**Chlamydomonas reinhardtii 1,4-alpha-glucan branching enzyme (CHLRE_10g444700v5)**

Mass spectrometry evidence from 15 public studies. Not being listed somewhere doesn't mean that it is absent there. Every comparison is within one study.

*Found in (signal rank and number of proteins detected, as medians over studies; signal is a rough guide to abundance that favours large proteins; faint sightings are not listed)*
  cultured cells	no. 500 of 2600 (13 studies, middle half 260 to 680)

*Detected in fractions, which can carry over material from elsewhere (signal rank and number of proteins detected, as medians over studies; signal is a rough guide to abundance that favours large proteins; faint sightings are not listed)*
  cultured cells, membranes	no. 490 of 1800 (1 study)

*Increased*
  CP12 deletion vs wild type, at high CO2 [Chlamydomonas reinhardtii CC-4349 cells grown photoautotrophically]: 1.6x (n=6)

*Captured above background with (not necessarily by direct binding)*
  uL5c-HA pull-down vs untagged control, both after 15 min at 40 °C [anti-HA pull-downs of plastid ribosomes (uL5c-HA) from Chlamydomonas reinhardtii CC-1690 cells vs anti-HA pull-downs from Chlamydomonas reinhardtii CC-1690 cells without HA-tagged protein]: 9.1x (n=3)